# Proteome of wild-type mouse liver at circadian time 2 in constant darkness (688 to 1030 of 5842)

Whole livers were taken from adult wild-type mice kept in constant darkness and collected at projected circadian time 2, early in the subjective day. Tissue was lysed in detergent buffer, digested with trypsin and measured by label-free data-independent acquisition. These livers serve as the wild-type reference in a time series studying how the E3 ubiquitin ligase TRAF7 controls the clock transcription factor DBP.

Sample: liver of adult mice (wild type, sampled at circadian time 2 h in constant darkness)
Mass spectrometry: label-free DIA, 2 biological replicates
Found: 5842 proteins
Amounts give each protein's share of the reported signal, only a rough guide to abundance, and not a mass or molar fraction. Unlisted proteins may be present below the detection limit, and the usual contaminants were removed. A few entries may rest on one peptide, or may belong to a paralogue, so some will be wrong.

| rank | symbol | protein id | abundance (%) |
| --- | --- | --- | --- |
| 688 | Eif4g1 | Q6NZJ6 | 0.019 |
| 689 | Nucb1 | Q02819 | 0.018 |
| 690 | Serpina1e | Q00898 | 0.018 |
| 691 | Derl1 | Q99J56 | 0.018 |
| 692 | Bag3 | Q9JLV1 | 0.018 |
| 693 | Psmd11 | Q8BG32 | 0.018 |
| 694 | Hacd3 | Q8K2C9 | 0.018 |
| 695 | Rnpep | Q8VCT3 | 0.018 |
| 696 | Rps11 | P62281 | 0.018 |
| 697 | Psmc3 | O88685 | 0.018 |
| 698 | Hmgb1 | P63158 | 0.018 |
| 699 | Ndufv3 | Q8BK30 | 0.018 |
| 700 | Rps5 | P97461 | 0.018 |
| 701 | Acadsb | Q9DBL1 | 0.018 |
| 702 | Bpnt1 | Q9Z0S1 | 0.018 |
| 703 | Ostc | Q78XF5 | 0.018 |
| 704 | Ttc38 | A3KMP2 | 0.018 |
| 705 | Cpox | P36552 | 0.018 |
| 706 | Bsg | P18572 | 0.018 |
| 707 | Pdia5 | Q921X9 | 0.018 |
| 708 | Copb2 | O55029 | 0.018 |
| 709 | Grpel1 | Q99LP6 | 0.018 |
| 710 | Eif6 | O55135 | 0.018 |
| 711 | Tmed10 | Q9D1D4 | 0.018 |
| 712 | Sec22b | O08547 | 0.018 |
| 713 | Cyp2c70 | Q91W64 | 0.018 |
| 714 | Rab11b | P46638 | 0.018 |
| 715 | Uqcr11 | Q9CPX8 | 0.018 |
| 716 | Urad | Q283N4 | 0.018 |
| 717 | Actr2 | P61161 | 0.017 |
| 718 | Trappc3 | O55013 | 0.017 |
| 719 | Faah | O08914 | 0.017 |
| 720 | Ndufa12 | Q7TMF3 | 0.017 |
| 721 | Psmd9 | Q9CR00 | 0.017 |
| 722 | Cept1 | Q8BGS7 | 0.017 |
| 723 | H2-Q10 | P01898 | 0.017 |
| 724 | Mal2 | Q8BI08 | 0.017 |
| 725 | Ube2v2 | Q9D2M8 | 0.017 |
| 726 | Bckdha | P50136 | 0.017 |
| 727 | Surf4 | Q64310 | 0.017 |
| 728 | Dnajc3 | Q91YW3 | 0.017 |
| 729 | Cbs | Q91WT9 | 0.017 |
| 730 | Npm1 | Q61937 | 0.017 |
| 731 | Usp5 | P56399 | 0.017 |
| 732 | Nat8f2 | Q8CHQ9 | 0.017 |
| 733 | Pter | Q60866 | 0.017 |
| 734 | Slc25a20 | Q9Z2Z6 | 0.017 |
| 735 | Slc25a22 | Q9D6M3 | 0.017 |
| 736 | St13 | Q99L47 | 0.017 |
| 737 | Coasy | Q9DBL7 | 0.017 |
| 738 | Serpina1d | Q00897 | 0.017 |
| 739 | Myl12b | Q3THE2 | 0.017 |
| 740 | Dhfr | P00375 | 0.017 |
| 741 | Fbl | P35550 | 0.017 |
| 742 | Eef1b | O70251 | 0.017 |
| 743 | Lmna | P48678 | 0.017 |
| 744 | Vps29 | Q9QZ88 | 0.017 |
| 745 | Dstn | Q9R0P5 | 0.017 |
| 746 | Psmc4 | P54775 | 0.017 |
| 747 | Ap2b1 | Q9DBG3 | 0.017 |
| 748 | Man2a1 | P27046 | 0.017 |
| 749 | Tpm1 | P58771 | 0.017 |
| 750 | Mtch2 | Q791V5 | 0.017 |
| 751 | Cct4 | P80315 | 0.017 |
| 752 | Mtnd4 | P03911 | 0.017 |
| 753 | Erp44 | Q9D1Q6 | 0.017 |
| 754 | Carhsp1 | Q9CR86 | 0.017 |
| 755 | Lamp1 | P11438 | 0.017 |
| 756 | Aldh1a7 | O35945 | 0.017 |
| 757 | Mtdh | Q80WJ7 | 0.017 |
| 758 | Rpl24 | Q8BP67 | 0.017 |
| 759 | Cyp7b1 | Q60991 | 0.016 |
| 760 | Elavl1 | P70372 | 0.016 |
| 761 | Prkcsh | O08795 | 0.016 |
| 762 | Ndufb4 | Q9CQC7 | 0.016 |
| 763 | Tecr | Q9CY27 | 0.016 |
| 764 | Nit2 | Q9JHW2 | 0.016 |
| 765 | Rmdn3 | Q3UJU9 | 0.016 |
| 766 | Ddx3x | Q62167 | 0.016 |
| 767 | Rpl23 | P62830 | 0.016 |
| 768 | Agpat2 | Q8K3K7 | 0.016 |
| 769 | Vars1 | Q9Z1Q9 | 0.016 |
| 770 | Gcat | O88986 | 0.016 |
| 771 | Ahsg | P29699 | 0.016 |
| 772 | Hsd3b3 | P26150 | 0.016 |
| 773 | Eif2s3x | Q9Z0N1 | 0.016 |
| 774 | Acy3 | Q91XE4 | 0.016 |
| 775 | Fkbp4 | P30416 | 0.016 |
| 776 | Gatd3 | Q9D172 | 0.016 |
| 777 | Ywhag | P61982 | 0.016 |
| 778 | Arf4 | P61750 | 0.016 |
| 779 | Gldc | Q91W43 | 0.016 |
| 780 | Prodh2 | Q8VCZ9 | 0.016 |
| 781 | Mvp | Q9EQK5 | 0.016 |
| 782 | Mlycd | Q99J39 | 0.016 |
| 783 | Ldhd | Q7TNG8 | 0.016 |
| 784 | Gnb2 | P62880 | 0.016 |
| 785 | Naxe | Q8K4Z3 | 0.016 |
| 786 | Mccc1 | Q99MR8 | 0.016 |
| 787 | Cand1 | Q6ZQ38 | 0.016 |
| 788 | Nars1 | Q8BP47 | 0.016 |
| 789 | Rab10 | P61027 | 0.015 |
| 790 | Sec14l4 | Q8R0F9 | 0.015 |
| 791 | Rpl28 | P41105 | 0.015 |
| 792 | Psmc6 | P62334 | 0.015 |
| 793 | Acp1 | Q9D358 | 0.015 |
| 794 | Endog | O08600 | 0.015 |
| 795 | Acss2 | Q9QXG4 | 0.015 |
| 796 | H6pd | Q8CFX1 | 0.015 |
| 797 | Hnrnpm | Q9D0E1 | 0.015 |
| 798 | Mccc2 | Q3ULD5 | 0.015 |
| 799 | Hspa4 | Q61316 | 0.015 |
| 800 | Pgd | Q9DCD0 | 0.015 |
| 801 | Fads2 | Q9Z0R9 | 0.015 |
| 802 | Mrpl12 | Q9DB15 | 0.015 |
| 803 | Ahsa1 | Q8BK64 | 0.015 |
| 804 | Vdac3 | Q60931 | 0.015 |
| 805 | Lcp1 | Q61233 | 0.015 |
| 806 | Ces1c | P23953 | 0.015 |
| 807 | Psme1 | P97371 | 0.015 |
| 808 | Ewsr1 | Q61545 | 0.015 |
| 809 | Xylb | Q3TNA1 | 0.015 |
| 810 | Rps27a | P62983 | 0.015 |
| 811 | Preb | Q9WUQ2 | 0.015 |
| 812 | Cox7c | P17665 | 0.015 |
| 813 | Ctnnd1 | P30999 | 0.015 |
| 814 | Atic | Q9CWJ9 | 0.015 |
| 815 | Ap2m1 | P84091 | 0.015 |
| 816 | Psma1 | Q9R1P4 | 0.015 |
| 817 | Nudc | O35685 | 0.015 |
| 818 | Tcp1 | P11983 | 0.014 |
| 819 | Ddb1 | Q3U1J4 | 0.014 |
| 820 | Lamp2 | P17047 | 0.014 |
| 821 | Myh9 | Q8VDD5 | 0.014 |
| 822 | Sfpq | Q8VIJ6 | 0.014 |
| 823 | Slc25a11 | Q9CR62 | 0.014 |
| 824 | Prxl2a | Q9CYH2 | 0.014 |
| 825 | Sephs2 | P97364 | 0.014 |
| 826 | Prps1 | Q9D7G0 | 0.014 |
| 827 | Coq9 | Q8K1Z0 | 0.014 |
| 828 | Creg1 | O88668 | 0.014 |
| 829 | Ube2d3 | P61079 | 0.014 |
| 830 | Tmem33 | Q9CR67 | 0.014 |
| 831 | Bicra | F8VPZ9 | 0.014 |
| 832 | Tmed9 | Q99KF1 | 0.014 |
| 833 | Nat8f1 | Q9JIZ0 | 0.014 |
| 834 | Arpc3 | Q9JM76 | 0.014 |
| 835 | Fkbp2 | P45878 | 0.014 |
| 836 | Ndufs7 | Q9DC70 | 0.014 |
| 837 | Cbr4 | Q91VT4 | 0.014 |
| 838 | Ndufs6 | P52503 | 0.014 |
| 839 | Cnpy2 | Q9QXT0 | 0.014 |
| 840 | Glod4 | Q9CPV4 | 0.014 |
| 841 | Srsf6 | Q3TWW8 | 0.014 |
| 842 | H2az1 | P0C0S6 | 0.014 |
| 843 | Lrp1 | Q91ZX7 | 0.014 |
| 844 | Gstm7 | Q80W21 | 0.014 |
| 845 | H2ac4/H2ac6/H2ac7/… | C0HKE1 | 0.014 |
| 846 | Psmd1 | Q3TXS7 | 0.014 |
| 847 | Kynu | Q9CXF0 | 0.014 |
| 848 | Anp32b | Q9EST5 | 0.014 |
| 849 | Hpgd | Q8VCC1 | 0.014 |
| 850 | Acad8 | Q9D7B6 | 0.014 |
| 851 | Apoh | Q01339 | 0.014 |
| 852 | Tln1 | P26039 | 0.014 |
| 853 | Sacm1l | Q9EP69 | 0.014 |
| 854 | Eci2 | Q9WUR2 | 0.014 |
| 855 | Dpp7 | Q9ET22 | 0.014 |
| 856 | Cct2 | P80314 | 0.013 |
| 857 | Akr1c12 | Q91X42 | 0.013 |
| 858 | Adi1 | Q99JT9 | 0.013 |
| 859 | Dera | Q91YP3 | 0.013 |
| 860 | Cct5 | P80316 | 0.013 |
| 861 | Cfl2 | P45591 | 0.013 |
| 862 | Fis1 | Q9CQ92 | 0.013 |
| 863 | Hnrnpl | Q8R081 | 0.013 |
| 864 | Snrpd2 | P62317 | 0.013 |
| 865 | Sh3bgrl | Q9JJU8 | 0.013 |
| 866 | Dnpep | Q9Z2W0 | 0.013 |
| 867 | Atp11c | Q9QZW0 | 0.013 |
| 868 | Ppp2ca | P63330 | 0.013 |
| 869 | Slco1a1 | Q9QXZ6 | 0.013 |
| 870 | Sfxn2 | Q925N2 | 0.013 |
| 871 | Vdac2 | Q60930 | 0.013 |
| 872 | Txndc5 | Q91W90 | 0.013 |
| 873 | Isoc1 | Q91V64 | 0.013 |
| 874 | Ddx39b | Q9Z1N5 | 0.013 |
| 875 | Abhd11 | Q8K4F5 | 0.013 |
| 876 | Afg3l2 | Q8JZQ2 | 0.013 |
| 877 | Gpam | Q61586 | 0.013 |
| 878 | Erap1 | Q9EQH2 | 0.013 |
| 879 | Ndufb8 | Q9D6J5 | 0.013 |
| 880 | Apob | E9Q414 | 0.013 |
| 881 | Vapa | Q9WV55 | 0.013 |
| 882 | Rad23b | P54728 | 0.013 |
| 883 | Fdxr | Q61578 | 0.013 |
| 884 | Ighg1 | P01868 | 0.013 |
| 885 | Upb1 | Q8VC97 | 0.013 |
| 886 | Iars1 | Q8BU30 | 0.013 |
| 887 | Dnaja2 | Q9QYJ0 | 0.013 |
| 888 | Fggy | A2AJL3 | 0.013 |
| 889 | Cyp8b1 | O88962 | 0.013 |
| 890 | Pmm2 | Q9Z2M7 | 0.013 |
| 891 | Glyctk | A0A0R4J1H2 | 0.013 |
| 892 | Copg1 | Q9QZE5 | 0.013 |
| 893 | Nqo2 | Q9JI75 | 0.013 |
| 894 | Eif3b | Q8JZQ9 | 0.013 |
| 895 | Cap1 | P40124 | 0.012 |
| 896 | Wdr1 | O88342 | 0.012 |
| 897 | Fus | P56959 | 0.012 |
| 898 | Gc | P21614 | 0.012 |
| 899 | Spcs2 | Q9CYN2 | 0.012 |
| 900 | Ech1 | O35459 | 0.012 |
| 901 | Snrpd3 | P62320 | 0.012 |
| 902 | Rpl19 | P84099 | 0.012 |
| 903 | S100a13 | P97352 | 0.012 |
| 904 | Syncrip | Q7TMK9 | 0.012 |
| 905 | Sec31a | Q3UPL0 | 0.012 |
| 906 | Cpt1a | P97742 | 0.012 |
| 907 | Idh3a | Q9D6R2 | 0.012 |
| 908 | Ppm1a | P49443 | 0.012 |
| 909 | Apeh | Q8R146 | 0.012 |
| 910 | Gfus | P23591 | 0.012 |
| 911 | Gclm | O09172 | 0.012 |
| 912 | Rab14 | Q91V41 | 0.012 |
| 913 | Tm9sf3 | Q9ET30 | 0.012 |
| 914 | Lman2 | Q9DBH5 | 0.012 |
| 915 | Sdhc | Q9CZB0 | 0.012 |
| 916 | Mix23 | Q8R3Q6 | 0.012 |
| 917 | Lipa | Q9Z0M5 | 0.012 |
| 918 | Mgll | O35678 | 0.012 |
| 919 | Atp5mj | P56379 | 0.012 |
| 920 | Fech | P22315 | 0.012 |
| 921 | Rars1 | Q9D0I9 | 0.012 |
| 922 | Copb1 | Q9JIF7 | 0.012 |
| 923 | Capzb | P47757 | 0.012 |
| 924 | Psme2 | P97372 | 0.012 |
| 925 | Ndufa6 | Q9CQZ5 | 0.012 |
| 926 | H1-5 | P43276 | 0.012 |
| 927 | Gne | Q91WG8 | 0.012 |
| 928 | Irgm1 | Q60766 | 0.012 |
| 929 | Psmb5 | O55234 | 0.012 |
| 930 | Clybl | Q8R4N0 | 0.012 |
| 931 | Cluh | Q5SW19 | 0.012 |
| 932 | Sri | Q6P069 | 0.012 |
| 933 | Uqcrq | Q9CQ69 | 0.012 |
| 934 | Ddx17 | Q501J6 | 0.012 |
| 935 | Cnn3 | Q9DAW9 | 0.012 |
| 936 | Ttc39c | Q8VE09 | 0.012 |
| 937 | Scrn2 | Q8VCA8 | 0.012 |
| 938 | Lyplal1 | Q3UFF7 | 0.012 |
| 939 | Pls3 | Q99K51 | 0.012 |
| 940 | Tagln2 | Q9WVA4 | 0.012 |
| 941 | Stt3a | P46978 | 0.012 |
| 942 | Rpl11 | Q9CXW4 | 0.012 |
| 943 | Rnf114 | Q9ET26 | 0.012 |
| 944 | Atp6v0d1 | P51863 | 0.012 |
| 945 | Sptan1 | P16546 | 0.012 |
| 946 | Rplp1 | P47955 | 0.012 |
| 947 | Mri1 | Q9CQT1 | 0.012 |
| 948 | Fam136a | Q9CR98 | 0.012 |
| 949 | Hnrnph2 | P70333 | 0.012 |
| 950 | Psma3 | O70435 | 0.012 |
| 951 | Amt | Q8CFA2 | 0.012 |
| 952 | Txnrd1 | Q9JMH6 | 0.011 |
| 953 | Tubb6 | Q922F4 | 0.011 |
| 954 | Tbca | P48428 | 0.011 |
| 955 | Psma2 | P49722 | 0.011 |
| 956 | Prpsap1 | Q9D0M1 | 0.011 |
| 957 | Cttn | Q60598 | 0.011 |
| 958 | Abcf1 | Q6P542 | 0.011 |
| 959 | Ndufc2 | Q9CQ54 | 0.011 |
| 960 | Serbp1 | Q9CY58 | 0.011 |
| 961 | Uso1 | Q9Z1Z0 | 0.011 |
| 962 | Psmc5 | P62196 | 0.011 |
| 963 | Glo1 | Q9CPU0 | 0.011 |
| 964 | Nit1 | Q8VDK1 | 0.011 |
| 965 | Eif3f | Q9DCH4 | 0.011 |
| 966 | Acbd5 | Q5XG73 | 0.011 |
| 967 | Clpp | O88696 | 0.011 |
| 968 | Dhrs11 | Q3U0B3 | 0.011 |
| 969 | Ehd3 | Q9QXY6 | 0.011 |
| 970 | Gars1 | Q9CZD3 | 0.011 |
| 971 | Ppm1b | P36993 | 0.011 |
| 972 | Arcn1 | Q5XJY5 | 0.011 |
| 973 | Tomm6 | Q9CQN3 | 0.011 |
| 974 | Eif3c | Q8R1B4 | 0.011 |
| 975 | Eif3e | P60229 | 0.011 |
| 976 | Acsm3 | Q3UNX5 | 0.011 |
| 977 | Glrx3 | Q9CQM9 | 0.011 |
| 978 | Urod | P70697 | 0.011 |
| 979 | Timm8a1 | Q9WVA2 | 0.011 |
| 980 | Gdi1 | P50396 | 0.011 |
| 981 | Hm13 | Q9D8V0 | 0.011 |
| 982 | Acot7 | Q91V12 | 0.011 |
| 983 | Arhgdia | Q99PT1 | 0.011 |
| 984 | Hdhd3 | Q9CYW4 | 0.011 |
| 985 | Hspg2 | Q05793 | 0.011 |
| 986 | Hprt1 | P00493 | 0.011 |
| 987 | Ndufb9 | Q9CQJ8 | 0.011 |
| 988 | Vtn | P29788 | 0.011 |
| 989 | Acaca | Q5SWU9 | 0.011 |
| 990 | Ap2a2 | P17427 | 0.011 |
| 991 | Dhtkd1 | A2ATU0 | 0.011 |
| 992 | Cltb | Q6IRU5 | 0.011 |
| 993 | Gphn | Q8BUV3 | 0.011 |
| 994 | Lpcat3 | Q91V01 | 0.011 |
| 995 | Slc22a28 | B2RT89 | 0.011 |
| 996 | Fn1 | P11276 | 0.011 |
| 997 | Eif3a | P23116 | 0.011 |
| 998 | Akr1e2 | Q9DCT1 | 0.011 |
| 999 | Pdzk1 | Q9JIL4 | 0.011 |
| 1000 | Sec63 | Q8VHE0 | 0.011 |
| 1001 | Tmem205 | Q91XE8 | 0.011 |
| 1002 | Stbd1 | Q8C7E7 | 0.011 |
| 1003 | Psmd7 | P26516 | 0.011 |
| 1004 | Fah | P35505 | 0.011 |
| 1005 | Psma4 | Q9R1P0 | 0.011 |
| 1006 | Tardbp | Q921F2 | 0.011 |
| 1007 | Arl6ip1 | Q9JKW0 | 0.011 |
| 1008 | Ca5a | P23589 | 0.011 |
| 1009 | Arpc5 | Q9CPW4 | 0.011 |
| 1010 | Ndufs4 | Q9CXZ1 | 0.011 |
| 1011 | Adh4 | Q9QYY9 | 0.011 |
| 1012 | Hsdl2 | Q2TPA8 | 0.011 |
| 1013 | Mogs | Q80UM7 | 0.011 |
| 1014 | Rap1b | Q99JI6 | 0.01 |
| 1015 | Lmnb1 | P14733 | 0.01 |
| 1016 | Sts | P50427 | 0.01 |
| 1017 | Rpl9 | P51410 | 0.01 |
| 1018 | Ywhaq | P68254 | 0.01 |
| 1019 | Tmsb4x | P20065 | 0.01 |
| 1020 | Gmppb | Q8BTZ7 | 0.01 |
| 1021 | Nsdhl | Q9R1J0 | 0.01 |
| 1022 | Hdgf | P51859 | 0.01 |
| 1023 | Tomm70 | Q9CZW5 | 0.01 |
| 1024 | Abcb11 | Q9QY30 | 0.01 |
| 1025 | Vat1 | Q62465 | 0.01 |
| 1026 | Lasp1 | Q61792 | 0.01 |
| 1027 | Atad1 | Q9D5T0 | 0.01 |
| 1028 | Fdps | Q920E5 | 0.01 |
| 1029 | Sptbn1 | Q62261 | 0.01 |
| 1030 | Ppa2 | Q91VM9 | 0.01 |